**Saccharomyces cerevisiae DLD2 – D-2-hydroxyglutarate--pyruvate transhydrogenase DLD2**

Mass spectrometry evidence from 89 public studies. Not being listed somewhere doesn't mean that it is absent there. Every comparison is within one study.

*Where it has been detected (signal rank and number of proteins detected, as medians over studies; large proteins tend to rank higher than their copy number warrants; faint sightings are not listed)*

- colonies [#510 of 2500 (1 study)]
- cultured cells [#940 of 3200 (75 studies, middle half 750 to 1200)]
- meiotic cells [#880 of 2600 (1 study)]

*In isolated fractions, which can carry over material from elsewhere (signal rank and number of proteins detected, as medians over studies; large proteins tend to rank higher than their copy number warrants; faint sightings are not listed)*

- cultured cells, mitochondria [#160 of 2600 (7 studies, 100 to 500)]
- cultured cells, 3,000 g pellet [#340 of 3900 (1 study)]
- cultured cells, vacuoles [#300 of 2100 (1 study)]
- cultured cells, 1,000 g pellet [#540 of 3900 (1 study)]
- cultured cells, nucleus [#510 of 3400 (1 study)]
- cultured cells, soluble fraction [#600 of 2700 (1 study)]
- cultured cells, 6,000 g pellet [#890 of 4000 (1 study)]

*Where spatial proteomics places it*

- mitochondrion [yeast cells]

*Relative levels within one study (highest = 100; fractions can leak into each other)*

- fractions of cultured cells: 3,000 g pellet 100, 1,000 g pellet 32, 6,000 g pellet 23, cytosol 4, down to 78,000 g pellet 1

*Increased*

- tunicamycin (4 h) vs untreated — wild-type Saccharomyces cerevisiae cells grown in SCD medium — 1.5× (n=4)
- nitrogen limitation (C/N 30) vs carbon limitation — Saccharomyces cerevisiae chemostat cultures at dilution rate 0.2 per hour — 6.6× (n=2)
- nitrogen limitation (C/N 50) vs carbon limitation — Saccharomyces cerevisiae chemostat cultures at dilution rate 0.2 per hour — 8.5× (n=2)
- nitrogen limitation (C/N 115) vs carbon limitation — Saccharomyces cerevisiae chemostat cultures at dilution rate 0.2 per hour — 8.2× (n=2)
- 37 °C for 60 min vs 25 °C, Hsf1-depleted Msn2/4-deleted cells — Saccharomyces cerevisiae cells — 1.9× (n=3)
- Hsf1 depletion with Msn2/Msn4 deletion vs wild type, at 37 °C for 60 min — Saccharomyces cerevisiae cells — 2.3× (n=3)
- 42 °C for 30 min vs 25 °C, Hsf1-depleted Msn2/4-deleted cells — Saccharomyces cerevisiae anchor-away strain cells — 2.1× (n=3)
- desiccated and rehydrated soluble fraction vs total lysate — clarified lysate of Saccharomyces cerevisiae BY4742 cells from log-phase culture — 1.7× (n=3)
- 2 ug/ml tunicamycin (3 h) vs untreated — whole-cell homogenate of Saccharomyces cerevisiae (strain SSY122) cells grown in SCD medium — 1.6× (n=3)
- ethanol vs glucose as carbon source, wild type — Saccharomyces cerevisiae cells — 1.9× (n=4)
- prior heat shock vs no heat shock, 1 h glucose starvation — haploid Saccharomyces cerevisiae cells grown in SCD medium — 1.9× (n=4)
- prior heat shock vs no heat shock, 20 h glucose starvation — haploid Saccharomyces cerevisiae cells grown in SCD medium — 1.8× (n=4)

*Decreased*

- ups1Δ vs wild type — Saccharomyces cerevisiae cells grown in synthetic complete glucose medium — 2.5× (n=4)
- 37 °C vs 23 °C in wild type — mitochondria isolated from Saccharomyces cerevisiae YPH499 cells — 1.6× (n=4)